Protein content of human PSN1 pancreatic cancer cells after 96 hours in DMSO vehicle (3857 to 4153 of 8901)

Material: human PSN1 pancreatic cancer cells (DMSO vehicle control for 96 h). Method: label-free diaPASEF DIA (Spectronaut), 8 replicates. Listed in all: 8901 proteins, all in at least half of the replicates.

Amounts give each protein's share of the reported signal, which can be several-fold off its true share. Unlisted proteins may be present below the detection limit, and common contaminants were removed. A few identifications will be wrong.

  ARF GTPase-activating protein GIT2 (GIT2) — 33 ppm
  Secernin-2 (SCRN2) — 33 ppm
  Nipped-B-like protein (NIPBL) — 33 ppm
  MICOS complex subunit MIC13 (MICOS13) — 33 ppm
  Sarcolemmal membrane-associated protein (SLMAP) — 33 ppm
  Vacuolar protein sorting-associated protein 37B (VPS37B) — 33 ppm
  Endoplasmic reticulum lectin 1 (ERLEC1) — 33 ppm
  SURP and G-patch domain-containing protein 1 (SUGP1) — 33 ppm
  Cyclin-dependent kinase 13 (CDK13) — 33 ppm
  TRAF-type zinc finger domain-containing protein 1 (TRAFD1) — 33 ppm
  Chromodomain-helicase-DNA-binding protein 7 (CHD7) — 33 ppm
  Uridine-cytidine kinase-like 1 (UCKL1) — 33 ppm
  SH3 domain-binding protein 1 (SH3BP1) — 33 ppm
  Tuberin (TSC2) — 33 ppm
  Protein LTV1 homolog (LTV1) — 33 ppm
  Protein LSM14 homolog B (LSM14B) — 33 ppm
  NADH-cytochrome b5 reductase 1 (CYB5R1) — 33 ppm
  Nesprin-3 (SYNE3) — 33 ppm
  ELKS/Rab6-interacting/CAST family member 1 (ERC1) — 33 ppm
  Nonsense-mediated mRNA decay factor SMG8 (SMG8) — 33 ppm
  Menin (MEN1) — 33 ppm
  Pre-rRNA-processing protein TSR2 homolog (TSR2) — 33 ppm
  4'-phosphopantetheine phosphatase (PANK4) — 33 ppm
  Regulator of MON1-CCZ1 complex (RMC1) — 33 ppm
  Endonuclease G, mitochondrial (ENDOG) — 33 ppm
  POTE ankyrin domain family member J (POTEJ) — 33 ppm
  Interstitial collagenase (MMP1) — 33 ppm
  Son of sevenless homolog 1 (SOS1) — 33 ppm
  E3 ubiquitin-protein ligase RNF31 (RNF31) — 33 ppm
  V-type proton ATPase subunit D (ATP6V1D) — 33 ppm
  Peptidyl-prolyl cis-trans isomerase-like 3 (PPIL3) — 33 ppm
  Oxysterol-binding protein-related protein 11 (OSBPL11) — 33 ppm
  Protein PAT1 homolog 1 (PATL1) — 33 ppm
  Splicing factor, suppressor of white-apricot homolog (SFSWAP) — 33 ppm
  Collagen alpha-1(VII) chain (COL7A1) — 33 ppm
  Ragulator complex protein LAMTOR4 (LAMTOR4) — 33 ppm
  KIF-binding protein (KIFBP) — 33 ppm
  Motile sperm domain-containing protein 2 (MOSPD2) — 33 ppm
  Golgin subfamily A member 8R (GOLGA8R) — 33 ppm
  Nuclear receptor corepressor 1 (NCOR1) — 33 ppm
  Tax1-binding protein 3 (TAX1BP3) — 33 ppm
  Torsin-1A (TOR1A) — 33 ppm
  Lysosomal acid glucosylceramidase (GBA1) — 33 ppm
  Protein WWC3 (WWC3) — 33 ppm
  Isocitrate dehydrogenase [NADP], mitochondrial (IDH2) — 33 ppm
  Caveolae-associated protein 3 (CAVIN3) — 33 ppm
  Dual specificity protein phosphatase 23 (DUSP23) — 33 ppm
  WW domain-binding protein 2 (WBP2) — 33 ppm
  OTU domain-containing protein 4 (OTUD4) — 33 ppm
  Tenascin (TNC) — 33 ppm
  Rhomboid domain-containing protein 2 (RHBDD2) — 33 ppm
  Mitotic deacetylase associated SANT domain protein (MIDEAS) — 33 ppm
  Leucine-rich repeat flightless-interacting protein 2 (LRRFIP2) — 33 ppm
  Guanine nucleotide-binding protein subunit alpha-12 (GNA12) — 33 ppm
  Conserved oligomeric Golgi complex subunit 7 (COG7) — 33 ppm
  SOSS complex subunit B1 (NABP2) — 33 ppm
  Plakophilin-4 (PKP4) — 33 ppm
  Neurobeachin-like protein 2 (NBEAL2) — 33 ppm
  Ubiquitin-like protein 4A (UBL4A) — 33 ppm
  Ran-binding protein 9 (RANBP9) — 33 ppm
  Sideroflexin-4 (SFXN4) — 33 ppm
  Myosin light chain 3 (MYL3) — 33 ppm
  Acetyl-coenzyme A transporter 1 (SLC33A1) — 33 ppm
  Atypical kinase COQ8B, mitochondrial (COQ8B) — 33 ppm
  Protein SAAL1 (SAAL1) — 33 ppm
  Mediator of RNA polymerase II transcription subunit 25 (MED25) — 33 ppm
  Volume-regulated anion channel subunit LRRC8C (LRRC8C) — 33 ppm
  Smad nuclear-interacting protein 1 (SNIP1) — 33 ppm
  Ubiquitin carboxyl-terminal hydrolase 3 (USP3) — 33 ppm
  E3 ubiquitin-protein ligase UHRF2 (UHRF2) — 33 ppm
  Ubiquilin-4 (UBQLN4) — 33 ppm
  G patch domain-containing protein 4 (GPATCH4) — 32 ppm
  Telomere-associated protein RIF1 (RIF1) — 32 ppm
  Ras and Rab interactor 1 (RIN1) — 32 ppm
  Cohesin subunit SA-1 (STAG1) — 32 ppm
  N(6)-adenosine-methyltransferase non-catalytic subunit METTL14 (METTL14) — 32 ppm
  CTD nuclear envelope phosphatase 1 (CTDNEP1) — 32 ppm
  Protein XRP2 (RP2) — 32 ppm
  CREB-regulated transcription coactivator 2 (CRTC2) — 32 ppm
  Arginine-hydroxylase NDUFAF5, mitochondrial (NDUFAF5) — 32 ppm
  Deoxycytidine kinase (DCK) — 32 ppm
  Glutamine amidotransferase-like class 1 domain-containing protein 1 (GATD1) — 32 ppm
  tRNA N(3)-cytidine methyltransferase METTL2B (METTL2B) — 32 ppm
  Transcription regulator protein BACH1 (BACH1) — 32 ppm
  Ribosyldihydronicotinamide dehydrogenase [quinone] (NQO2) — 32 ppm
  Serine/threonine-protein kinase 32C (STK32C) — 32 ppm
  Coiled-coil domain-containing protein 25 (CCDC25) — 32 ppm
  Claudin-1 (CLDN1) — 32 ppm
  Axin interactor, dorsalization-associated protein (AIDA) — 32 ppm
  Glycerol-3-phosphate acyltransferase 4 (GPAT4) — 32 ppm
  Squalene monooxygenase (SQLE) — 32 ppm
  EKC/KEOPS complex subunit LAGE3 (LAGE3) — 32 ppm
  Kelch-like protein 42 (KLHL42) — 32 ppm
  Small integral membrane protein 20 (SMIM20) — 32 ppm
  Inhibitor of Bruton tyrosine kinase (IBTK) — 32 ppm
  Complex I assembly factor TMEM126B, mitochondrial (TMEM126B) — 32 ppm
  Mitofusin-2 (MFN2) — 32 ppm
  Trans-3-hydroxy-L-proline dehydratase (L3HYPDH) — 32 ppm
  2-methoxy-6-polyprenyl-1,4-benzoquinol methylase, mitochondrial (COQ5) — 32 ppm
  Muscleblind-like protein 2 (MBNL2) — 32 ppm
  3-phosphoinositide-dependent protein kinase 1 (PDPK1) — 32 ppm
  Cytochrome c oxidase assembly factor 6 homolog (COA6) — 32 ppm
  Major prion protein (PRNP) — 32 ppm
  Kinesin-like protein KIF3A (KIF3A) — 32 ppm
  Uncharacterized protein C1orf122 (C1orf122) — 32 ppm
  Autophagy-related protein 16-1 (ATG16L1) — 32 ppm
  Ubiquitin/ISG15-conjugating enzyme E2 L6 (UBE2L6) — 32 ppm
  Protein NOXP20 (FAM114A1) — 32 ppm
  Methylated-DNA--protein-cysteine methyltransferase (MGMT) — 32 ppm
  Inactive tyrosine-protein kinase transmembrane receptor ROR1 (ROR1) — 32 ppm
  3-hydroxyisobutyrate dehydrogenase, mitochondrial (HIBADH) — 32 ppm
  Cytohesin-1 (CYTH1) — 32 ppm
  Lysophosphatidic acid phosphatase type 6 (ACP6) — 32 ppm
  E3 SUMO-protein ligase CBX4 (CBX4) — 32 ppm
  Inactive hydroxysteroid dehydrogenase-like protein 1 (HSDL1) — 32 ppm
  Vesicle transport through interaction with t-SNAREs homolog 1B (VTI1B) — 32 ppm
  Forkhead box protein K2 (FOXK2) — 32 ppm
  Palmitoyl-protein thioesterase 1 (PPT1) — 32 ppm
  U6 snRNA-associated Sm-like protein LSm4 (LSM4) — 32 ppm
  Synaptosomal-associated protein 29 (SNAP29) — 32 ppm
  Intron Large complex component GCFC2 (GCFC2) — 32 ppm
  CDK2-associated and cullin domain-containing protein 1 (CACUL1) — 32 ppm
  Transforming growth factor-beta receptor-associated protein 1 (TGFBRAP1) — 32 ppm
  Serine/threonine-protein phosphatase 2A 56 kDa regulatory subunit alpha isoform (PPP2R5A) — 32 ppm
  Solute carrier family 25 member 36 (SLC25A36) — 32 ppm
  RNA polymerase II subunit A C-terminal domain phosphatase SSU72 (SSU72) — 32 ppm
  Heat shock-related 70 kDa protein 2 (HSPA2) — 32 ppm
  Sigma intracellular receptor 2 (TMEM97) — 32 ppm
  Peroxisomal membrane protein PEX16 (PEX16) — 32 ppm
  Remodeling and spacing factor 1 (RSF1) — 32 ppm
  Transcriptional regulator QRICH1 (QRICH1) — 32 ppm
  Antiviral innate immune response receptor RIG-I (RIGI) — 31 ppm
  Hydroxymethylglutaryl-CoA synthase, cytoplasmic (HMGCS1) — 31 ppm
  Germinal-center associated nuclear protein (MCM3AP) — 31 ppm
  ATP synthase mitochondrial F1 complex assembly factor 2 (ATPAF2) — 31 ppm
  Prolyl 4-hydroxylase subunit alpha-2 (P4HA2) — 31 ppm
  Desmoglein-2 (DSG2) — 31 ppm
  Quinone oxidoreductase-like protein 1 (CRYZL1) — 31 ppm
  Protein FAM114A2 (FAM114A2) — 31 ppm
  EKC/KEOPS complex subunit TPRKB (TPRKB) — 31 ppm
  Endoplasmic reticulum-Golgi intermediate compartment protein 3 (ERGIC3) — 31 ppm
  Endoribonuclease Dicer (DICER1) — 31 ppm
  Copine-8 (CPNE8) — 31 ppm
  Syntaxin-17 (STX17) — 31 ppm
  HCLS1-binding protein 3 (HS1BP3) — 31 ppm
  Cytosolic iron-sulfur assembly component 2A (CIAO2A) — 31 ppm
  Zinc finger matrin-type protein 2 (ZMAT2) — 31 ppm
  Transcription initiation factor TFIID subunit 4 (TAF4) — 31 ppm
  Transforming acidic coiled-coil-containing protein 1 (TACC1) — 31 ppm
  Receptor expression-enhancing protein 6 (REEP6) — 31 ppm
  Ribosome assembly protein METTL17, mitochondrial (METTL17) — 31 ppm
  SLAIN motif-containing protein 2 (SLAIN2) — 31 ppm
  Target of rapamycin complex 2 subunit MAPKAP1 (MAPKAP1) — 31 ppm
  Retinoic acid receptor RXR-beta (RXRB) — 31 ppm
  Solute carrier family 12 member 7 (SLC12A7) — 31 ppm
  Protein mono-ADP-ribosyltransferase PARP14 (PARP14) — 31 ppm
  E3 ubiquitin-protein ligase RNF185 (RNF185) — 31 ppm
  Protein DPCD (DPCD) — 31 ppm
  Cysteine desulfurase (NFS1) — 31 ppm
  GPN-loop GTPase 1 (GPN1) — 31 ppm
  Protein Hikeshi (HIKESHI) — 31 ppm
  RNA-binding protein 47 (RBM47) — 31 ppm
  SPRY domain-containing protein 7 (SPRYD7) — 31 ppm
  Mitogen-activated protein kinase 14 (MAPK14) — 31 ppm
  RNA polymerase II subunit A C-terminal domain phosphatase (CTDP1) — 31 ppm
  Coilin (COIL) — 31 ppm
  tRNA pseudouridine(38/39) synthase (PUS3) — 31 ppm
  H/ACA ribonucleoprotein complex non-core subunit NAF1 (NAF1) — 31 ppm
  Transmembrane and ubiquitin-like domain-containing protein 1 (TMUB1) — 31 ppm
  Polyadenylate-binding protein-interacting protein 2 (PAIP2) — 31 ppm
  MAP/microtubule affinity-regulating kinase 3 (MARK3) — 31 ppm
  Nucleus accumbens-associated protein 1 (NACC1) — 31 ppm
  Ubiquitin-conjugating enzyme E2 S (UBE2S) — 31 ppm
  Protein tyrosine phosphatase type IVA 2 (PTP4A2) — 31 ppm
  Myosin-11 (MYH11) — 31 ppm
  Probable proline--tRNA ligase, mitochondrial (PARS2) — 31 ppm
  Diphthine methyl ester synthase (DPH5) — 31 ppm
  Cyclin-dependent kinase 7 (CDK7) — 31 ppm
  Lysosomal acid phosphatase (ACP2) — 31 ppm
  Golgi phosphoprotein 3-like (GOLPH3L) — 31 ppm
  TGF-beta-activated kinase 1 and MAP3K7-binding protein 1 (TAB1) — 31 ppm
  GATOR2 complex protein WDR24 (WDR24) — 31 ppm
  Sodium- and chloride-dependent taurine transporter (SLC6A6) — 31 ppm
  Replication termination factor 2 (RTF2) — 31 ppm
  Lysosomal Pro-X carboxypeptidase (PRCP) — 31 ppm
  ATP-dependent RNA helicase DHX8 (DHX8) — 31 ppm
  Bifunctional 3'-phosphoadenosine 5'-phosphosulfate synthase 2 (PAPSS2) — 31 ppm
  Ubiquitin carboxyl-terminal hydrolase 32 (USP32) — 31 ppm
  E3 ubiquitin-protein ligase CHFR (CHFR) — 31 ppm
  Protein SSXT (SS18) — 31 ppm
  Zinc finger MYM-type protein 2 (ZMYM2) — 31 ppm
  Ral GTPase-activating protein subunit beta (RALGAPB) — 31 ppm
  Mesoderm induction early response protein 1 (MIER1) — 30 ppm
  Succinate dehydrogenase [ubiquinone] cytochrome b small subunit, mitochondrial (SDHD) — 30 ppm
  A-kinase anchor protein 9 (AKAP9) — 30 ppm
  Caspase activity and apoptosis inhibitor 1 (CAAP1) — 30 ppm
  Zinc finger protein 66 (ZNF66) — 30 ppm
  Integrator complex assembly factor BRAT1 (BRAT1) — 30 ppm
  Double-stranded RNA-binding protein Staufen homolog 2 (STAU2) — 30 ppm
  Kanadaptin (SLC4A1AP) — 30 ppm
  Epoxide hydrolase 4 (EPHX4) — 30 ppm
  Protein MIX23 (MIX23) — 30 ppm
  FYVE and coiled-coil domain-containing protein 1 (FYCO1) — 30 ppm
  Probable bifunctional dTTP/UTP pyrophosphatase/methyltransferase protein (ASMTL) — 30 ppm
  Mitochondrial import inner membrane translocase subunit Tim8 A (TIMM8A) — 30 ppm
  Ankyrin-1 (ANK1) — 30 ppm
  Abasic site processing protein HMCES (HMCES) — 30 ppm
  Calmodulin-lysine N-methyltransferase (CAMKMT) — 30 ppm
  SWI/SNF-related matrix-associated actin-dependent regulator of chromatin subfamily A containing DEAD/H box 1 (SMARCAD1) — 30 ppm
  WASH complex subunit 2C (WASHC2C) — 30 ppm
  tRNA-dihydrouridine(20) synthase [NAD(P)+]-like (DUS2) — 30 ppm
  Armadillo repeat-containing protein 10 (ARMC10) — 30 ppm
  Ubiquitin carboxyl-terminal hydrolase 13 (USP13) — 30 ppm
  Mitochondrial ornithine transporter 1 (SLC25A15) — 30 ppm
  Afadin, adherens junction formation factor (AFDN) — 30 ppm
  GRIP and coiled-coil domain-containing protein 2 (GCC2) — 30 ppm
  Methionyl-tRNA formyltransferase, mitochondrial (MTFMT) — 30 ppm
  Ran-binding protein 10 (RANBP10) — 30 ppm
  Transmembrane protein 14C (TMEM14C) — 30 ppm
  Tripartite motif-containing protein 16 (TRIM16) — 30 ppm
  Genetic suppressor element 1 (GSE1) — 30 ppm
  Receptor expression-enhancing protein 4 (REEP4) — 30 ppm
  ATPase family gene 2 protein homolog B (AFG2B) — 30 ppm
  Alpha-1,2-mannosyltransferase ALG9 (ALG9) — 30 ppm
  Histone H3-like centromeric protein A (CENPA) — 30 ppm
  DET1- and DDB1-associated protein 1 (DDA1) — 30 ppm
  Transcription elongation factor, mitochondrial (TEFM) — 30 ppm
  NGFI-A-binding protein 2 (NAB2) — 30 ppm
  Ubiquinone biosynthesis O-methyltransferase, mitochondrial (COQ3) — 30 ppm
  Transmembrane 9 superfamily member 2 (TM9SF2) — 30 ppm
  Biotin--protein ligase (HLCS) — 30 ppm
  Receptor-type tyrosine-protein phosphatase F (PTPRF) — 30 ppm
  Zinc finger C3H1 domain-containing protein (ZFC3H1) — 30 ppm
  E3 ubiquitin-protein ligase ARIH1 (ARIH1) — 30 ppm
  Cyclin-dependent kinase 16 (CDK16) — 30 ppm
  Collagen alpha-1(XII) chain (COL12A1) — 30 ppm
  Distal membrane arm assembly component 2 like (DMAC2L) — 30 ppm
  Cdc42-interacting protein 4 (TRIP10) — 30 ppm
  Nurim (NRM) — 30 ppm
  Inactive tyrosine-protein kinase 7 (PTK7) — 30 ppm
  Inositol hexakisphosphate and diphosphoinositol-pentakisphosphate kinase 1 (PPIP5K1) — 30 ppm
  Alpha-endosulfine (ENSA) — 30 ppm
  Mitofusin-1 (MFN1) — 30 ppm
  Phosphatidylinositol-3-phosphate phosphatase MTMR1 (MTMR1) — 30 ppm
  Ceramide synthase 5 (CERS5) — 30 ppm
  Nuclear receptor coactivator 7 (NCOA7) — 30 ppm
  Pterin-4-alpha-carbinolamine dehydratase 2 (PCBD2) — 30 ppm
  NFATC2-interacting protein (NFATC2IP) — 30 ppm
  Xaa-Pro aminopeptidase 3 (XPNPEP3) — 30 ppm
  E3 SUMO-protein ligase PIAS3 (PIAS3) — 30 ppm
  Type 1 phosphatidylinositol 4,5-bisphosphate 4-phosphatase (PIP4P1) — 30 ppm
  COMMD3-BMI1 readthrough (COMMD3-BMI1) — 30 ppm
  Coiled-coil domain-containing protein 186 (CCDC186) — 30 ppm
  Glucose-6-phosphate exchanger SLC37A4 (SLC37A4) — 30 ppm
  GTPase HRas (HRAS) — 30 ppm
  Glutaredoxin-2, mitochondrial (GLRX2) — 30 ppm
  Activating signal cointegrator 1 complex subunit 2 (ASCC2) — 30 ppm
  Zinc finger HIT domain-containing protein 2 (ZNHIT2) — 30 ppm
  General transcription factor IIH subunit 4 (GTF2H4) — 30 ppm
  Cyclin-dependent kinase 4 (CDK4) — 30 ppm
  2-oxoadipate dehydrogenase complex component E1 (DHTKD1) — 30 ppm
  tRNA (adenine(58)-N(1))-methyltransferase, mitochondrial (TRMT61B) — 30 ppm
  Dol-P-Glc:Glc(2)Man(9)GlcNAc(2)-PP-Dol alpha-1,2-glucosyltransferase (ALG10) — 30 ppm
  Protein GPR107 (GPR107) — 30 ppm
  Pumilio homolog 2 (PUM2) — 30 ppm
  Ribosomal protein S6 kinase alpha-1 (RPS6KA1) — 30 ppm
  Transmembrane protein 35B (TMEM35B) — 30 ppm
  Inositol 1,4,5-trisphosphate receptor-interacting protein (ITPRIP) — 30 ppm
  Synaptogyrin-1 (SYNGR1) — 30 ppm
  tRNA-splicing endonuclease subunit Sen54 (TSEN54) — 29 ppm
  A-kinase anchor protein 17A (AKAP17A) — 29 ppm
  Complement decay-accelerating factor (CD55) — 29 ppm
  Heat shock factor protein 1 (HSF1) — 29 ppm
  Protein O-glucosyltransferase 2 (POGLUT2) — 29 ppm
  Glutathione peroxidase 7 (GPX7) — 29 ppm
  E3 ubiquitin-protein ligase UBR2 (UBR2) — 29 ppm
  Zinc-regulated GTPase metalloprotein activator 1C (ZNG1C/ZNG1E) — 29 ppm
  Small EDRK-rich factor 2 (SERF2) — 29 ppm
  Phosphorylase b kinase gamma catalytic chain, liver/testis isoform (PHKG2) — 29 ppm
  Protein LZIC (LZIC) — 29 ppm
  A-kinase anchor protein 8-like (AKAP8L) — 29 ppm
  Importin-11 (IPO11) — 29 ppm
  AT-rich interactive domain-containing protein 2 (ARID2) — 29 ppm
  DNA-directed RNA polymerase III subunit RPC5 (POLR3E) — 29 ppm
  Serine/threonine-protein phosphatase 2B catalytic subunit gamma isoform (PPP3CC) — 29 ppm
  Nuclear distribution protein nudE homolog 1 (NDE1) — 29 ppm
  Nuclear cap-binding protein subunit 3 (NCBP3) — 29 ppm
  E3 ubiquitin-protein ligase TRIM47 (TRIM47) — 29 ppm
  Astrocytic phosphoprotein PEA-15 (PEA15) — 29 ppm
  Solute carrier family 35 member B1 (SLC35B1) — 29 ppm
  Cytochrome c oxidase assembly factor 3 homolog, mitochondrial (COA3) — 29 ppm
  Alpha-galactosidase A (GLA) — 29 ppm
  Armadillo repeat-containing protein 1 (ARMC1) — 29 ppm
  Transcription initiation factor IIA subunit 2 (GTF2A2) — 29 ppm
  Origin recognition complex subunit 5 (ORC5) — 29 ppm
  Golgi SNAP receptor complex member 2 (GOSR2) — 29 ppm
  Bcl-2-like protein 1 (BCL2L1) — 29 ppm